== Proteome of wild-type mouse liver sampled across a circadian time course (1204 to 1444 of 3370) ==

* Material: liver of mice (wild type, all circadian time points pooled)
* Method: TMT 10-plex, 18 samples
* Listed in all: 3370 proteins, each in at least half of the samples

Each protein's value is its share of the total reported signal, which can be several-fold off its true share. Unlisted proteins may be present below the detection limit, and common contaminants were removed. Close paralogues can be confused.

gene	accession	protein	share (ppm)	detected in
Arpc4	P59999	Actin-related protein 2/3 complex subunit 4	120	18/18
Synj2bp	Q9D6K5	Synaptojanin-2-binding protein	120	18/18
Mrrf	Q9D6S7	Ribosome-recycling factor, mitochondrial	120	18/18
Slc22a1	O08966	Solute carrier family 22 member 1	120	18/18
Ero1b	Q8R2E9	ERO1-like protein beta	120	18/18
Anp32a	O35381	Acidic leucine-rich nuclear phosphoprotein 32 family member A	120	18/18
Tpp2	Q64514	Tripeptidyl-peptidase 2	120	18/18
Colgalt1	Q8K297	Procollagen galactosyltransferase 1	120	18/18
Arl6ip5	Q8R5J9	PRA1 family protein 3	120	18/18
Nup93	Q8BJ71	Nuclear pore complex protein Nup93	120	18/18
Krt7	Q9DCV7	Keratin, type II cytoskeletal 7	120	18/18
Faf2	Q3TDN2	FAS-associated factor 2	110	18/18
Sfxn3	Q91V61	Sideroflexin-3	110	18/18
Endog	O08600	Endonuclease G, mitochondrial	110	18/18
Ndufb3	Q9CQZ6	NADH dehydrogenase [ubiquinone] 1 beta subcomplex subunit 3	110	18/18
Dpys	Q9EQF5	Dihydropyrimidinase	110	18/18
Rps15	P62843	Small ribosomal subunit protein uS19	110	18/18
Clpx	Q9JHS4	ATP-dependent clpX-like chaperone, mitochondrial	110	18/18
Rala	P63321	Ras-related protein Ral-A	110	18/18
Rtcb	Q99LF4	RNA-splicing ligase RtcB homolog	110	18/18
Bpnt1	Q9Z0S1	3'(2'),5'-bisphosphate nucleotidase 1	110	18/18
Mup17	B5X0G2	Major urinary protein 17	110	18/18
Nsf	P46460	Vesicle-fusing ATPase	110	18/18
Ncstn	P57716	Nicastrin	110	18/18
Rbm14	Q8C2Q3	RNA-binding protein 14	110	18/18
Pfkl	P12382	ATP-dependent 6-phosphofructokinase, liver type	110	18/18
Eif3b	Q8JZQ9	Eukaryotic translation initiation factor 3 subunit B	110	18/18
Enpp3	Q6DYE8	Ectonucleotide pyrophosphatase/phosphodiesterase family member 3	110	18/18
Nat8f1	Q9JIZ0	N-acetyltransferase 8F1	110	18/18
Abcb7	Q61102	Iron-sulfur clusters transporter ABCB7, mitochondrial	110	18/18
Acot12	Q9DBK0	Acetyl-coenzyme A thioesterase	110	18/18
Psmd8	Q9CX56	26S proteasome non-ATPase regulatory subunit 8	110	18/18
Txnrd1	Q9JMH6	Thioredoxin reductase 1, cytoplasmic	110	18/18
Cttn	Q60598	Src substrate cortactin	110	18/18
Cmbl	Q8R1G2	Carboxymethylenebutenolidase homolog	110	18/18
Slc38a3	Q9DCP2	Sodium-coupled neutral amino acid transporter 3	110	18/18
Coro1b	Q9WUM3	Coronin-1B	110	18/18
Nherf1	P70441	Na(+)/H(+) exchange regulatory cofactor NHE-RF1	110	18/18
Ywhae	P62259	14-3-3 protein epsilon	110	18/18
Rdx	P26043	Radixin	110	18/18
Naca	Q60817	Nascent polypeptide-associated complex subunit alpha	110	18/18
Tcirg1	Q9JL12	V-type proton ATPase subunit a	110	18/18
Anxa11	P97384	Annexin A11	110	18/18
Rpl37a	P61514	Large ribosomal subunit protein eL43	110	18/18
Vamp8	O70404	Vesicle-associated membrane protein 8	110	18/18
Pgm1	Q9D0F9	Phosphoglucomutase-1	110	18/18
Tm9sf4	Q8BH24	Transmembrane 9 superfamily member 4	110	18/18
Me1	P06801	NADP-dependent malic enzyme	110	18/18
Actr1a	P61164	Alpha-centractin	110	18/18
Naxd	Q9CZ42	ATP-dependent (S)-NAD(P)H-hydrate dehydratase	110	18/18
Hbb-bs	A8DUK4	Beta-globin	110	18/18
Mrpl24	Q9CQ06	Large ribosomal subunit protein uL24m	110	18/18
Emc7	Q9EP72	Endoplasmic reticulum membrane protein complex subunit 7	110	18/18
Orm1	Q60590	Alpha-1-acid glycoprotein 1	110	18/18
Eif3l	Q8QZY1	Eukaryotic translation initiation factor 3 subunit L	110	18/18
Ca14	Q9WVT6	Carbonic anhydrase 14	110	18/18
Afdn	Q9QZQ1	Afadin	110	18/18
Pdcd6	P12815	Programmed cell death protein 6	110	18/18
Dnaja2	Q9QYJ0	DnaJ homolog subfamily A member 2	110	18/18
Atad1	Q9D5T0	Outer mitochondrial transmembrane helix translocase	110	18/18
Btd	Q8CIF4	Biotinidase	110	18/18
Cluh	Q5SW19	Clustered mitochondria protein homolog	110	18/18
Hnrnph1	O35737	Heterogeneous nuclear ribonucleoprotein H	110	18/18
Apoa2	P09813	Apolipoprotein A-II	110	18/18
Cdh1	P09803	Cadherin-1	110	18/18
Tgoln1/Tgoln2	Q62313	Trans-Golgi network integral membrane protein 1	110	18/18
Ran/Rasl2-9	P62827	GTP-binding nuclear protein Ran	110	18/18
Coro1c	Q9WUM4	Coronin-1C	110	18/18
Fkbp11	Q9D1M7	Peptidyl-prolyl cis-trans isomerase FKBP11	110	18/18
Hnrnpul2	Q00PI9	Heterogeneous nuclear ribonucleoprotein U-like protein 2	110	18/18
Eif3i	Q9QZD9	Eukaryotic translation initiation factor 3 subunit I	110	18/18
Cdh2	P15116	Cadherin-2	110	18/18
Prpf8	Q99PV0	Pre-mRNA-processing-splicing factor 8	110	18/18
Nags	Q8R4H7	N-acetylglutamate synthase, mitochondrial	110	18/18
Taco1	Q8K0Z7	Translational activator of cytochrome c oxidase 1	110	18/18
Psmd12	Q9D8W5	26S proteasome non-ATPase regulatory subunit 12	110	18/18
Qars1	Q8BML9	Glutamine--tRNA ligase	100	18/18
Akr1b8	P45377	Aldose reductase-related protein 2	100	18/18
Timm50	Q9D880	Mitochondrial import inner membrane translocase subunit TIM50	100	18/18
Col4a2	P08122	Collagen alpha-2(IV) chain	100	18/18
Mrpl58	Q8R035	Large ribosomal subunit protein mL62	100	18/18
Ddx39b	Q9Z1N5	Spliceosome RNA helicase Ddx39b	100	18/18
Got1	P05201	Aspartate aminotransferase, cytoplasmic	100	18/18
Mrpl28	Q9D1B9	Large ribosomal subunit protein bL28m	100	18/18
Maoa	Q64133	Amine oxidase [flavin-containing] A	100	18/18
Mettl26	Q9DCS2	Methyltransferase-like 26	100	18/18
Cbs	Q91WT9	Cystathionine beta-synthase	100	18/18
Rad23b	Q6NVC3	UV excision repair protein RAD23	100	18/18
Tpp1	O89023	Tripeptidyl-peptidase 1	100	18/18
RTRAF	Q9CQE8	RNA transcription, translation and transport factor protein	100	18/18
Ruvbl1	P60122	RuvB-like 1	100	18/18
Dhfr	P00375	Dihydrofolate reductase	100	18/18
Rbbp4	Q60972	Histone-binding protein RBBP4	100	18/18
Icam1	P13597	Intercellular adhesion molecule 1	100	18/18
Rpl35	Q6ZWV7	Large ribosomal subunit protein uL29	100	18/18
Dhrs7b	Q99J47	Dehydrogenase/reductase SDR family member 7B	100	18/18
Slc39a7	Q31125	Zinc transporter SLC39A7	100	18/18
Serpind1	P49182	Heparin cofactor 2	100	18/18
Gns	Q8BFR4	N-acetylglucosamine-6-sulfatase	100	18/18
Pla2g12b	Q99P27	Group XIIB secretory phospholipase A2-like protein	100	18/18
Tmed7	D3YZZ5	Transmembrane emp24 domain-containing protein 7	100	18/18
St13	Q99L47	Hsc70-interacting protein	100	18/18
Aco1	P28271	Cytoplasmic aconitate hydratase	100	18/18
Lars1	Q8BMJ2	Leucine--tRNA ligase, cytoplasmic	100	18/18
Eif3d	O70194	Eukaryotic translation initiation factor 3 subunit D	100	18/18
Lgals3bp	Q07797	Galectin-3-binding protein	100	18/18
Xpnpep3	B7ZMP1	Xaa-Pro aminopeptidase 3	100	18/18
Pafah1b1	P63005	Platelet-activating factor acetylhydrolase IB subunit beta	100	18/18
Gdi2	Q61598	Rab GDP dissociation inhibitor beta	100	18/18
Cisd3	B1AR13	CDGSH iron-sulfur domain-containing protein 3, mitochondrial	100	18/18
Rab14	Q91V41	Ras-related protein Rab-14	99	18/18
Sdhd	Q9CXV1	Succinate dehydrogenase [ubiquinone] cytochrome b small subunit, mitochondrial	99	18/18
Atp8	Q7JD02	ATP synthase protein 8	99	18/18
Mrpl4	Q9DCU6	Large ribosomal subunit protein uL4m	99	18/18
Luc7l2	Q7TNC4	Putative RNA-binding protein Luc7-like 2	99	18/18
Khk	P97328	Ketohexokinase	99	18/18
Mif	P34884	Macrophage migration inhibitory factor	99	18/18
Lum	P51885	Lumican	99	18/18
Myo18a	Q9JMH9	Unconventional myosin-XVIIIa	99	18/18
Vtn	P29788	Vitronectin	98	18/18
Prpf40a	Q9R1C7	Pre-mRNA-processing factor 40 homolog A	98	18/18
Fabp4	P04117	Fatty acid-binding protein, adipocyte	97	18/18
Dsg2	O55111	Desmoglein-2	97	18/18
Siae	P70665	Sialate O-acetylesterase	97	18/18
Hp1bp3	Q3TEA8	Heterochromatin protein 1-binding protein 3	97	18/18
Rab5c	P35278	Ras-related protein Rab-5C	97	18/18
Rab8a	P55258	Ras-related protein Rab-8A	97	18/18
Mrps34	Q9JIK9	Small ribosomal subunit protein mS34	97	18/18
Myh10	Q61879	Myosin-10	96	18/18
Vkorc1	Q9CRC0	Vitamin K epoxide reductase complex subunit 1	96	18/18
Cndp2	Q9D1A2	Cytosolic non-specific dipeptidase	96	18/18
Acsl4	Q9QUJ7	Long-chain-fatty-acid--CoA ligase 4	95	18/18
Cfhr4	B2RUG5	EG214403 protein	95	18/18
Snrnp200	Q6P4T2	U5 small nuclear ribonucleoprotein 200 kDa helicase	95	18/18
Mup20	Q5FW60	Major urinary protein 20	95	18/18
Cdk5rap3	Q99LM2	CDK5 regulatory subunit-associated protein 3	95	18/18
Dhodh	O35435	Dihydroorotate dehydrogenase (quinone), mitochondrial	95	18/18
Pdgfrb	P05622	Platelet-derived growth factor receptor beta	94	9/18
Pck1	Q9Z2V4	Phosphoenolpyruvate carboxykinase, cytosolic [GTP]	94	18/18
Tmem33	Q9CR67	Transmembrane protein 33	94	18/18
Abcf1	Q6P542	ATP-binding cassette sub-family F member 1	94	18/18
Nlrx1	Q3TL44	NLR family member X1	94	18/18
Tra2b	P62996	Transformer-2 protein homolog beta	94	18/18
Prkar1a	Q9DBC7	cAMP-dependent protein kinase type I-alpha regulatory subunit	93	18/18
Acot4	Q8BWN8	Peroxisomal succinyl-coenzyme A thioesterase	93	18/18
Flii	Q9JJ28	Protein flightless-1 homolog	93	18/18
Tor1aip2	Q8BYU6	Torsin-1A-interacting protein 2	93	18/18
Eif4b	Q8BGD9	Eukaryotic translation initiation factor 4B	92	18/18
Dpysl2	O08553	Dihydropyrimidinase-related protein 2	92	18/18
Gch1	Q05915	GTP cyclohydrolase 1	92	18/18
Susd2	Q9DBX3	Sushi domain-containing protein 2	92	18/18
Prps1	Q9D7G0	Ribose-phosphate pyrophosphokinase 1	92	18/18
Serping1	P97290	Plasma protease C1 inhibitor	92	18/18
Tubb5	P99024	Tubulin beta-5 chain	92	18/18
Ndufaf3	Q9JKL4	NADH dehydrogenase [ubiquinone] 1 alpha subcomplex assembly factor 3	92	18/18
Serpina1e	Q00898	Alpha-1-antitrypsin 1-5	92	18/18
Lyn	P25911	Tyrosine-protein kinase Lyn	92	18/18
Rer1	Q9CQU3	Protein RER1	91	18/18
Vat1	Q62465	Synaptic vesicle membrane protein VAT-1 homolog	91	18/18
Aoc3	O70423	Amine oxidase [copper-containing] 3	91	18/18
Phf5a	P83870	PHD finger-like domain-containing protein 5A	91	18/18
Cd302	Q9DCG2	CD302 antigen	91	18/18
Lyrm4	Q8K215	LYR motif-containing protein 4	91	18/18
Lamp1	P11438	Lysosome-associated membrane glycoprotein 1	91	18/18
Fads2	Q9Z0R9	Acyl-CoA 6-desaturase	91	18/18
Ist1	Q9CX00	IST1 homolog	90	18/18
Xdh	Q00519	Xanthine dehydrogenase/oxidase	90	18/18
Mrpl3	Q99N95	Large ribosomal subunit protein uL3m	90	18/18
Cd38	P56528	ADP-ribosyl cyclase/cyclic ADP-ribose hydrolase 1	90	18/18
Rexo2	Q9D8S4	Oligoribonuclease, mitochondrial	90	18/18
Igf2r	Q07113	Cation-independent mannose-6-phosphate receptor	90	18/18
Rbm47	Q91WT8	RNA-binding protein 47	90	18/18
Sephs2	P97364	Selenide, water dikinase 2	90	18/18
Cd82	P40237	CD82 antigen	89	18/18
Gna11	P21278	Guanine nucleotide-binding protein subunit alpha-11	89	18/18
Stab2	Q8R4U0	Stabilin-2	89	18/18
Emc2	Q9CRD2	ER membrane protein complex subunit 2	89	18/18
Parp9	Q8CAS9	Protein mono-ADP-ribosyltransferase PARP9	89	18/18
Htra2	Q9JIY5	Serine protease HTRA2, mitochondrial	89	18/18
Atp6v1b2	P62814	V-type proton ATPase subunit B, brain isoform	89	18/18
Gbe1	Q9D6Y9	1,4-alpha-glucan-branching enzyme	89	18/18
Nudt19	P11930	Acyl-coenzyme A diphosphatase NUDT19	89	18/18
Eif2s3x	Q9Z0N1	Eukaryotic translation initiation factor 2 subunit 3, X-linked	89	18/18
Itgav	P43406	Integrin alpha-V	88	18/18
Gna13	P27601	Guanine nucleotide-binding protein subunit alpha-13	88	18/18
Slc25a42	Q8R0Y8	Mitochondrial coenzyme A transporter SLC25A42	88	18/18
Cr1l	Q64735	Complement component receptor 1-like protein	88	18/18
C6	E9Q6D8	Complement component C6	88	18/18
Sec14l2	Q99J08	SEC14-like protein 2	88	18/18
Creg1	O88668	Protein CREG1	88	18/18
Fam98a	Q3TJZ6	Protein FAM98A	87	18/18
Fam234a	Q8C0Z1	Protein FAM234A	87	18/18
Sf3b2	Q3UJB0	Splicing factor 3B subunit 2	87	18/18
Emc10	Q3TAS6	ER membrane protein complex subunit 10	87	18/18
Ldlr	P35951	Low-density lipoprotein receptor	87	18/18
Sfxn2	Q925N2	Sideroflexin-2	87	18/18
Psma6	Q9QUM9	Proteasome subunit alpha type-6	87	18/18
Tmem109	Q3UBX0	Voltage-gated monoatomic cation channel TMEM109	87	18/18
Ighm	P01872	Immunoglobulin heavy constant mu	87	18/18
Arpc3	Q9JM76	Actin-related protein 2/3 complex subunit 3	86	18/18
Slc22a30	Q96LX3	Solute carrier family 22, member 30	86	18/18
Hnrnpr	Q8VHM5	Heterogeneous nuclear ribonucleoprotein Q	86	18/18
Sirt3	Q8R104	NAD-dependent protein deacetylase sirtuin-3	86	18/18
Dctn2	Q99KJ8	Dynactin subunit 2	86	18/18
Psma7	Q9Z2U0	Proteasome subunit alpha type-7	86	18/18
Snrpa1	P57784	U2 small nuclear ribonucleoprotein A'	85	18/18
Cers2	Q924Z4	Ceramide synthase 2	85	18/18
Slc25a21	Q8BZ09	Mitochondrial 2-oxodicarboxylate carrier	85	18/18
Tfr2	Q9JKX3	Transferrin receptor protein 2	85	18/18
Npc1	O35604	NPC intracellular cholesterol transporter 1	85	18/18
Naga	Q9QWR8	Alpha-N-acetylgalactosaminidase	85	18/18
Sel1l	Q9Z2G6	Protein sel-1 homolog 1	85	18/18
Tmem126a	Q9D8Y1	Transmembrane protein 126A	85	18/18
Cxadr	P97792	Coxsackievirus and adenovirus receptor homolog	85	18/18
Kgd4	Q9CQX8	Alpha-ketoglutarate dehydrogenase component 4	84	18/18
2810459M11Rik	Q9CYS6	Uncharacterized protein C2orf72 homolog	84	18/18
Mrpl13	Q9D1P0	Large ribosomal subunit protein uL13m	84	18/18
Dag1	Q62165	Dystroglycan 1	84	18/18
Pcyt2	Q922E4	Ethanolamine-phosphate cytidylyltransferase	84	18/18
Agpat2	Q8K3K7	1-acyl-sn-glycerol-3-phosphate acyltransferase beta	84	18/18
Scarb1	Q61009	Scavenger receptor class B member 1	83	18/18
Acss2	Q9QXG4	Acetyl-coenzyme A synthetase, cytoplasmic	83	18/18
Fabp5	Q05816	Fatty acid-binding protein 5	83	18/18
Amy1	P00687	Alpha-amylase 1	83	18/18
Lgals1	P16045	Galectin-1	83	18/18
Eif3g	Q9Z1D1	Eukaryotic translation initiation factor 3 subunit G	83	18/18
Cmpk1	Q9DBP5	UMP-CMP kinase	83	18/18
Mmaa	Q8C7H1	Methylmalonic aciduria type A homolog, mitochondrial	83	18/18
Igtp	Q9DCE9	Immunity-related GTPase family M protein 3	83	18/18
Rpl36	P47964	Large ribosomal subunit protein eL36	83	18/18
Gspt1	Q8R050	Eukaryotic peptide chain release factor GTP-binding subunit ERF3A	83	18/18
Cryzl2	Q3UNZ8	Quinone oxidoreductase-like protein 2	83	18/18
Mrps30	Q9D0G0	Large ribosomal subunit protein mL65	82	18/18
Maip1	Q8BHE8	m-AAA protease-interacting protein 1, mitochondrial	82	18/18
Snrpd3	P62320	Small nuclear ribonucleoprotein Sm D3	82	18/18
Eif2s1	Q6ZWX6	Eukaryotic translation initiation factor 2 subunit 1	82	18/18
Mrpl43	Q99N89	Large ribosomal subunit protein mL43	82	18/18
Atox1	O08997	Copper transport protein ATOX1	82	18/18
Actr2	P61161	Actin-related protein 2	82	18/18
Mrpl21	Q9D1N9	Large ribosomal subunit protein bL21m	81	18/18
Pabpc4	Q91YZ8	Polyadenylate-binding protein	81	18/18